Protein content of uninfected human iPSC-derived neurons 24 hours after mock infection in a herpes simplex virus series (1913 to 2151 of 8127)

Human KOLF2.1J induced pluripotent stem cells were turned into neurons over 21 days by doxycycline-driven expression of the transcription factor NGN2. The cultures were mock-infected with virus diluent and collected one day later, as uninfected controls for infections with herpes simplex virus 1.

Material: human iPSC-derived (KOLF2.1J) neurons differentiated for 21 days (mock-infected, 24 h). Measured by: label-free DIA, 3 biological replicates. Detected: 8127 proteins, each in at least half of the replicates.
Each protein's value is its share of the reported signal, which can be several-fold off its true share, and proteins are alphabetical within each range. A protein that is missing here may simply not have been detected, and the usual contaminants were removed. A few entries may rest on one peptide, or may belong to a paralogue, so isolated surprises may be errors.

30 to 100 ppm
ABCF1 (ATP-binding cassette sub-family F member 1); ABLIM1 (Actin-binding LIM protein 1); ACAD9 (Complex I assembly factor ACAD9, mitochondrial); ACO1 (Cytoplasmic aconitate hydratase); ACSS2 (Acetyl-coenzyme A synthetase, cytoplasmic); ADK (Adenosine kinase); ADPRS (ADP-ribosylhydrolase ARH3); ADRM1 (Proteasomal ubiquitin receptor ADRM1); AGAP3 (Arf-GAP with GTPase, ANK repeat and PH domain-containing protein 3); AGFG1 (Arf-GAP domain and FG repeat-containing protein 1); AGL (Glycogen debranching enzyme); ALG1 (Chitobiosyldiphosphodolichol beta-mannosyltransferase); AP5Z1 (AP-5 complex subunit zeta-1); ARFGAP2 (ADP-ribosylation factor GTPase-activating protein 2); ARG2 (Arginase-2, mitochondrial); ARMC1 (Armadillo repeat-containing protein 1); ARMC6 (Armadillo repeat-containing protein 6); ATP13A1 (Endoplasmic reticulum transmembrane helix translocase); ATP8A2 (Phospholipid-transporting ATPase IB); ATXN2L (Ataxin-2-like protein); AUH (Methylglutaconyl-CoA hydratase, mitochondrial); B3GAT2/B3GAT3 (Galactosylgalactosylxylosylprotein 3-beta-glucuronosyltransferase 2); BAG6 (Large proline-rich protein BAG6); BANF1 (Barrier-to-autointegration factor); C2CD5 (C2 domain-containing protein 5); CADM2 (Cell adhesion molecule 2); CAMKK2 (Calcium/calmodulin-dependent protein kinase kinase 2); CBL (E3 ubiquitin-protein ligase CBL).
CBR3 (Carbonyl reductase [NADPH] 3); CCDC6 (Coiled-coil domain-containing protein 6); CELF3/CELF4 (CUGBP Elav-like family member 3); CEP41 (Centrosomal protein of 41 kDa); CHID1 (Chitinase domain-containing protein 1); CHMP4C/CHMP4B (Charged multivesicular body protein 4c); CIAO1 (Probable cytosolic iron-sulfur protein assembly protein CIAO1); CLCN3 (H(+)/Cl(-) exchange transporter 3); CLCN6 (H(+)/Cl(-) exchange transporter 6); CLTCL1 (Clathrin heavy chain 2); CLUH (Clustered mitochondria protein homolog); CNBP (CCHC-type zinc finger nucleic acid binding protein); CNIH4 (Protein cornichon homolog 4); CRYZ (Quinone oxidoreductase); CUL1 (Cullin-1); DAP3 (Small ribosomal subunit protein mS29); DCAF7 (DDB1- and CUL4-associated factor 7); DCAKD (Dephospho-CoA kinase domain-containing protein); DCLK2 (Serine/threonine-protein kinase DCLK2); DDX42 (ATP-dependent RNA helicase DDX42); DDX46 (Probable ATP-dependent RNA helicase DDX46); DGUOK (Deoxyguanosine kinase, mitochondrial); DICER1 (Endoribonuclease Dicer); DLG4 (Disks large homolog 4); DNAJB6/DNAJB7/DNAJB3 (DnaJ homolog subfamily B member 6); EDC3 (Enhancer of mRNA-decapping protein 3); EHD4/EHD3 (EH domain-containing protein 4); EIF2B4 (Translation initiation factor eIF2B subunit delta).
EIF4G3 (Eukaryotic translation initiation factor 4 gamma 3); EMC7 (Endoplasmic reticulum membrane protein complex subunit 7); EXOC6B (Exocyst complex component 6B); FAF1 (FAS-associated factor 1); FAM169A (Soluble lamin-associated protein of 75 kDa); FBXL20/FBXL2 (F-box/LRR-repeat protein 20); FDXR (NADPH:adrenodoxin oxidoreductase, mitochondrial); FERMT2/FERMT1 (Fermitin family homolog 2); FHL1 (Four and a half LIM domains protein 1); FLAD1 (FAD synthase); FSD1L (FSD1-like protein); FTO (Alpha-ketoglutarate-dependent dioxygenase FTO); FUBP1 (Far upstream element-binding protein 1); FXR2 (RNA-binding protein FXR2); GALE (UDP-glucose 4-epimerase); GET4 (Golgi to ER traffic protein 4 homolog); GHITM (Growth hormone-inducible transmembrane protein); GIT1 (ARF GTPase-activating protein GIT1); GLG1 (Golgi apparatus protein 1); GLMN (Glomulin); GMDS (GDP-mannose 4,6 dehydratase); GMPPB (Mannose-1-phosphate guanylyltransferase catalytic subunit beta); GNS (N-acetylglucosamine-6-sulfatase); GRIP1 (Glutamate receptor-interacting protein 1); GYS1 (Glycogen [starch] synthase, muscle); HDHD5 (Haloacid dehalogenase-like hydrolase domain-containing 5); HMOX2 (Heme oxygenase 2); HTATSF1 (17S U2 SnRNP complex component HTATSF1).
IGF2R (Cation-independent mannose-6-phosphate receptor); IGFBPL1 (Insulin-like growth factor-binding protein-like 1); INPP1 (Inositol polyphosphate 1-phosphatase); ISOC2 (Isochorismatase domain-containing protein 2); ITFG1 (T-cell immunomodulatory protein); KDM1A (Lysine-specific histone demethylase 1A); KIAA0930 (Uncharacterized protein KIAA0930); KIF13A/KIF13B (Kinesin-like protein KIF13A); LAS1L (Ribosomal biogenesis protein LAS1L); LBR (Delta(14)-sterol reductase LBR); LGALSL (Galectin-related protein); LGI2 (Leucine-rich repeat LGI family member 2); LIG3 (DNA ligase 3); LSM2 (U6 snRNA-associated Sm-like protein LSm2); M (Matrix protein 1) from Influenza A virus; MADD (MAP kinase-activating death domain protein); MAPK8IP3 (C-Jun-amino-terminal kinase-interacting protein 3); MBLAC2 (Acyl-coenzyme A thioesterase MBLAC2); MCM3 (DNA replication licensing factor MCM3); MCM7 (DNA replication licensing factor MCM7); METAP1 (Methionine aminopeptidase 1); MFSD10 (Major facilitator superfamily domain-containing protein 10); MOB4 (MOB-like protein phocein); MRPL16 (Large ribosomal subunit protein uL16m); MRPL22 (Large ribosomal subunit protein uL22m); MRPL3 (Large ribosomal subunit protein uL3m); MRPL38 (Large ribosomal subunit protein mL38); MRPL39 (Large ribosomal subunit protein mL39).
MRPL40 (Large ribosomal subunit protein mL40); MRPL41 (Large ribosomal subunit protein mL41); MRPS2 (Small ribosomal subunit protein uS2m); MRPS22 (Small ribosomal subunit protein mS22); MSH6 (DNA mismatch repair protein Msh6); MTFR1L (Mitochondrial fission regulator 1-like); MTMR2 (Phosphatidylinositol-3,5-bisphosphate 3-phosphatase MTMR2); MYDGF (Myeloid-derived growth factor); NAA50 (N-alpha-acetyltransferase 50); NARS2 (Asparaginyl-tRNA synthetase); NAT10 (RNA cytidine acetyltransferase); NAT14 (Probable N-acetyltransferase 14); NDRG3 (Protein NDRG3); NDUFA6 (NADH dehydrogenase [ubiquinone] 1 alpha subcomplex subunit 6); NDUFAF4 (NADH dehydrogenase [ubiquinone] 1 alpha subcomplex assembly factor 4); NDUFC2 (NADH dehydrogenase [ubiquinone] 1 subunit C2); NECTIN1 (Nectin-1); NECTIN2 (Nectin-2); NSUN2 (RNA cytosine C(5)-methyltransferase NSUN2); NUDT16 (U8 snoRNA-decapping enzyme); NUP107 (Nuclear pore complex protein Nup107); NUP160 (Nuclear pore complex protein Nup160); NUP205 (Nuclear pore complex protein Nup205); NXF1 (Nuclear RNA export factor 1); OPA3 (Optic atrophy 3 protein); PAK3 (Serine/threonine-protein kinase PAK 3); PDE12 (2',5'-phosphodiesterase 12); PDE2A (cGMP-dependent 3',5'-cyclic phosphodiesterase).
PDHX (Pyruvate dehydrogenase protein X component, mitochondrial); PDK1 ([Pyruvate dehydrogenase (acetyl-transferring)] kinase isozyme 1, mitochondrial); PDP1 ([Pyruvate dehydrogenase [acetyl-transferring]]-phosphatase 1, mitochondrial); PELP1 (Proline-, glutamic acid- and leucine-rich protein 1); PEX11B (Peroxisomal membrane protein 11B); PGAP1 (GPI inositol-deacylase); PHF24 (PHD finger protein 24); PIGK (GPI-anchor transamidase); PIGS (GPI-anchor transamidase component PIGS); PLXNA2 (Plexin-A2); PNPT1 (Polyribonucleotide nucleotidyltransferase 1, mitochondrial); PPIG (Peptidyl-prolyl cis-trans isomerase G); PPP1R21 (Protein phosphatase 1 regulatory subunit 21); PQBP1 (Polyglutamine-binding protein 1); PRKAG2/PRKAG1 (5'-AMP-activated protein kinase subunit gamma-2); PRPF31 (U4/U6 small nuclear ribonucleoprotein Prp31); PSME3 (Proteasome activator complex subunit 3); PTCD3 (Small ribosomal subunit protein mS39); PUDP (Pseudouridine-5'-phosphatase); RAB11FIP2 (Rab11 family-interacting protein 2); RAB9A/RAB9B (Ras-related protein Rab-9A); RABGGTB (Geranylgeranyl transferase type-2 subunit beta); RAP2A (Ras-related protein Rap-2a); RCN2 (Reticulocalbin-2); RECQL (ATP-dependent DNA helicase Q1); RELCH (RAB11-binding protein RELCH); RNF7 (RING-box protein 2); ROBO1 (Roundabout homolog 1).
ROBO2 (Roundabout homolog 2); RP2 (Protein XRP2); RPLP1 (Large ribosomal subunit protein P1); RRAGA/RRAGB (Ras-related GTP-binding protein A); RUSF1 (RUS family member 1); SAMHD1 (Deoxynucleoside triphosphate triphosphohydrolase SAMHD1); SBF1 (Myotubularin-related protein 5); SCARB2 (Lysosome membrane protein 2); SEC24B (Protein transport protein Sec24B); SEMA3C (Semaphorin-3C); SF3A3 (Splicing factor 3A subunit 3); SF3B6 (Splicing factor 3B subunit 6); SH3GLB2 (Endophilin-B2); SKIC8 (Superkiller complex protein 8); SLC12A2 (Solute carrier family 12 member 2); SLC1A2 (Excitatory amino acid transporter 2); SLC22A17 (Solute carrier family 22 member 17); SLC27A4 (Long-chain fatty acid transport protein 4); SLC30A9 (Proton-coupled zinc antiporter SLC30A9, mitochondrial); SLC4A8 (Electroneutral sodium bicarbonate exchanger 1); SLC7A6 (Y+L amino acid transporter 2); SMC3 (Structural maintenance of chromosomes protein 3); SMN1 (Survival motor neuron protein); SMYD3 (Histone-lysine N-methyltransferase SMYD3); SNRNP40 (U5 small nuclear ribonucleoprotein 40 kDa protein); SPIN1 (Spindlin-1); SRR (Serine racemase); SRRM2 (Serine/arginine repetitive matrix protein 2).
SRSF5 (Serine/arginine-rich splicing factor 5); STAU1 (Double-stranded RNA-binding protein Staufen homolog 1); STK3/STK4 (Serine/threonine-protein kinase 3); STRN3 (Striatin-3); STRN4 (Striatin-4); STX12 (Syntaxin-12); SUMO4/SUMO2/SUMO3 (Small ubiquitin-related modifier 4); SURF1 (Surfeit locus protein 1); SYT5 (Synaptotagmin-5); TBCC (Tubulin-specific chaperone C); TBCE (Tubulin-specific chaperone E); TCERG1 (Transcription elongation regulator 1); TLN2 (Talin-2); TM9SF3 (Transmembrane 9 superfamily member 3); TMEM132A (Transmembrane protein 132A); TMEM163 (Transmembrane protein 163); TMEM65 (Transmembrane protein 65); TMLHE (Trimethyllysine dioxygenase, mitochondrial); TMX2 (Thioredoxin-related transmembrane protein 2); TPM3 (Tropomyosin alpha-3 chain); TRAPPC3 (Trafficking protein particle complex subunit 3); TRAPPC4 (Trafficking protein particle complex subunit 4); TRIM46 (Tripartite motif-containing protein 46); TRNT1 (CCA tRNA nucleotidyltransferase 1, mitochondrial); TUBG1 (Tubulin gamma-1 chain); UBLCP1 (Ubiquitin-like domain-containing CTD phosphatase 1); UCHL5 (Ubiquitin carboxyl-terminal hydrolase isozyme L5); USP11 (Ubiquitin carboxyl-terminal hydrolase 11).
USP15 (Ubiquitin carboxyl-terminal hydrolase 15); USP22 (Ubiquitin carboxyl-terminal hydrolase 22); VPS13C (Intermembrane lipid transfer protein VPS13C); VPS16 (Vacuolar protein sorting-associated protein 16 homolog); VPS36 (Vacuolar protein-sorting-associated protein 36); VPS4B (Vacuolar protein sorting-associated protein 4B); VPS51 (Vacuolar protein sorting-associated protein 51 homolog); VRK1 (Serine/threonine-protein kinase VRK1); WASF1 (Actin-binding protein WASF1); WASHC4 (WASH complex subunit 4); WASHC5 (WASH complex subunit 5); WDR18 (WD repeat-containing protein 18); WIPI2 (WD repeat domain phosphoinositide-interacting protein 2); WNK2 (Serine/threonine-protein kinase WNK2); XRCC1 (DNA repair protein XRCC1).